## Probable non-functional immunoglobulin heavy variable 3-38-3 (IGHV3-38-3) in Homo sapiens [P0DTE1]

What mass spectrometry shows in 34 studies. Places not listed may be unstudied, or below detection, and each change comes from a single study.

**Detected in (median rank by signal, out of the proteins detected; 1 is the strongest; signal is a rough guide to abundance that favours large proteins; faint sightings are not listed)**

* blood plasma: rank 220 of 440 (16 studies, middle half 170 to 270)
* blood serum: rank 240 of 420 (8 studies, middle half 220 to 250)
* tear fluid: rank 610 of 2100 (4 studies, 410 to 1200)
* surgical drain fluid: rank 750 of 1700 (1 study)
* adrenal gland: rank 2200 of 6300 (1 study)

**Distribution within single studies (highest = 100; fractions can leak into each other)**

* fractions of blood plasma: extracellular vesicles 100, whole 16

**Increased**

* non-peripartum cardiomyopathy vs healthy donors — left ventricular myocardium of adult women — 2.1× (n=4)

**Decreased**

* postoperative leakage vs no leakage, day 3 after surgery — postoperative abdominal drain fluid from patients after pancreatic surgery — 3.3× (n=14)

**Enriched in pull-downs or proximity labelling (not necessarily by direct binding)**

* streptolysin O pull-down vs GFP alone, undiluted plasma — Strep-Tactin pull-downs from pooled human blood plasma — quantified only in SLO undiluted (n=3, technical repeats)
* streptolysin O pull-down vs GFP alone, plasma diluted to 50% — Strep-Tactin pull-downs from pooled human blood plasma — quantified only in SLO 50% (n=3, technical repeats)
* C5a peptidase pull-down vs GFP alone, plasma diluted to 50% — Strep-Tactin pull-downs from pooled human blood plasma — quantified only in C5AP 50% (n=3, technical repeats)

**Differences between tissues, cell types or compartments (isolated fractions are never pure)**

* EV-rich SEC fraction vs bulk protein SEC fraction — Homo sapiens ascites — 44× lower (n=12)
* extracellular vesicles vs neat plasma — Homo sapiens blood plasma — 2.5× higher (n=2, technical repeats)